Rattus norvegicus Cleavage stimulation factor subunit 2 (Cstf2)

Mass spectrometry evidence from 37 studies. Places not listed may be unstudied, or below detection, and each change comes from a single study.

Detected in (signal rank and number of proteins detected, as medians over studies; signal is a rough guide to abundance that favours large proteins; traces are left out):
- primitive heart tube — rank 1200 of 7100 (1 study)
- atrial cardiomyocytes — rank 1000 of 4400 (1 study)
- heart primordium — rank 1400 of 7200 (1 study)
- submandibular gland — rank 1200 of 4700 (1 study)
- PC12 cells — rank 1300 of 3700 (2 studies, 1000 to 1700)
- astrocytes — rank 1400 of 3700 (1 study)
- cortical neurons — rank 1800 of 4700 (1 study)
- cerebellum molecular layer — rank 1900 of 5100 (1 study)
- INS-1 cells — rank 1900 of 5000 (1 study)
- kidney tubules — rank 2200 of 5900 (1 study)
- cultured neuronal cells — rank 2300 of 6300 (1 study)
- lung — rank 2500 of 7600 (2 studies, 2100 to 2900)
- RCS cells — rank 1700 of 3400 (1 study)
- neurointermediate lobe of pituitary — rank 2600 of 7400 (2 studies, 2500 to 2700)
- bone marrow mesenchymal stromal cells — rank 2600 of 7300 (1 study)
- cerebellar white matter — rank 2200 of 4900 (1 study)
- skeletal muscle — rank 1900 of 3400 (1 study)
- glomerulus — rank 2600 of 6200 (1 study)
- brain — rank 2600 of 6100 (2 studies, 2400 to 2800)
- cardiomyocytes — rank 2500 of 5500 (1 study)
- trigeminal ganglion — rank 2400 of 4800 (1 study)
- liver — rank 2600 of 5300 (2 studies, 2300 to 3000)
- kidney — rank 3100 of 7300 (3 studies, 2200 to 4500)
- INS-1E cells — rank 3000 of 6300 (2 studies, 920 to 5000)
- NR8383 cells — rank 2900 of 6000 (1 study)
- oligodendrocyte precursor cells — rank 2300 of 3400 (1 study)
- prostate — rank 2400 of 3900 (1 study)
- Sertoli cells — rank 2700 of 4400 (1 study)
- heart — rank 3300 of 6400 (3 studies, 2100 to 3600)
- right atrium — rank 3500 of 5700 (1 study)
- spinal cord — rank 3900 of 7100 (1 study)
- hippocampus — rank 4300 of 8000 (3 studies, 3900 to 4700)
- left atrium — rank 3700 of 5600 (1 study)

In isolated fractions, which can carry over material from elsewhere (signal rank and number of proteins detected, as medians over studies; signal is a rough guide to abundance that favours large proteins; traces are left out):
- INS-1E cells, nucleus — rank 2500 of 9300 (1 study)

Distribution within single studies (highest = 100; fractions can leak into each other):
- fractions of INS-1E cells: nucleus 100, cytoplasm 47, whole 32, membranes 26

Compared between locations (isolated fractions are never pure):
- nucleus vs total lysate — Rattus norvegicus INS-1E cells — 3-fold higher (n=3)
- testis vs kidney — Rattus norvegicus — 2.2-fold higher (n=4)

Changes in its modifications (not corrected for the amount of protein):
- S522 phosphorylation (B4F7F1): aripiprazole vs untreated — differentiated rat L6 myotubes — quantified only in aripiprazole (n=4)